Title: Oryza sativa Os06g0538200 (Os06g0538200 protein)

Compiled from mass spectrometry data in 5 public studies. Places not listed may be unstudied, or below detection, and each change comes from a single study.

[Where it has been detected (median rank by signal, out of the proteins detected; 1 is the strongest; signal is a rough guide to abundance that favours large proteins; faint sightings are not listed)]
- leaf: #2500 of 7500 (3 studies, 2300 to 2800)
- shoot (Oryza sativa with Rhizoctonia solani): #2800 of 4300 (1 study)
- seed: #3400 of 6000 (1 study)
- shoot: #3000 of 4300 (1 study)

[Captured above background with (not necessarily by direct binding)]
- pull-downs from native extracts of 2-week-old rice seedlings | pull-down from GPX1-overexpressing line vs wild type | 5-fold (n=3)

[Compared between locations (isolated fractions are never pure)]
- Oryza sativa | seed vs leaf | 1.8-fold lower (n=3)